# RNA binding protein fox-1 homolog 3 (RBFOX3) in Homo sapiens

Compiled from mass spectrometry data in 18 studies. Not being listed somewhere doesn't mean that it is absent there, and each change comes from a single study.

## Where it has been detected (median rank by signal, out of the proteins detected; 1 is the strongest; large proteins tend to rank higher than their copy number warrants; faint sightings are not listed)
• cortical plate | no. 670 of 2600 (1 study)
• MAST109 cells | no. 1600 of 8700 (1 study)
• Mast97 cells | no. 1700 of 8700 (1 study)
• KCNR cells | no. 1800 of 8700 (1 study)
• Purkinje cells | no. 1200 of 3400 (1 study)
• motor cortex | no. 1400 of 3000 (1 study)
• BE(2)-C cells | no. 2200 of 7400 (1 study)
• parietal cortex | no. 1600 of 3700 (1 study)
• medulloblastoma | no. 2800 of 7200 (1 study)
• ACH-3P cells | no. 1700 of 2600 (1 study)
• cerebral cortex | no. 2600 of 5500 (1 study)
• occipital cortex | no. 2200 of 3800 (1 study)
• brain | no. 2400 of 3800 (1 study)
• temporal cortex | no. 2800 of 4800 (2 studies)
• temporal lobe | no. 2500 of 3800 (1 study)
• BT-549 cells | no. 3900 of 7000 (1 study)
• SEM cells | no. 4200 of 8100 (1 study)
• MDA-MB-231 cells | no. 3900 of 7000 (1 study)
• iPSC-derived dopaminergic neurons | no. 4500 of 8800 (1 study)
• blastocyst | no. 3800 of 5800 (1 study)
• T47D cells | no. 4700 of 6900 (1 study)
• MCF7 cells | no. 4700 of 6900 (1 study)
• white matter | no. 4800 of 6900 (1 study)
• prefrontal cortex | no. 5600 of 8500 (1 study)

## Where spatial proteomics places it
• nucleus | NCI-H1568 cells

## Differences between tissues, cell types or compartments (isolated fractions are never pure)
• cortical plate vs ventricular zone — microdissected layers of human developing neocortex — 10-fold higher (n=4, technical repeats)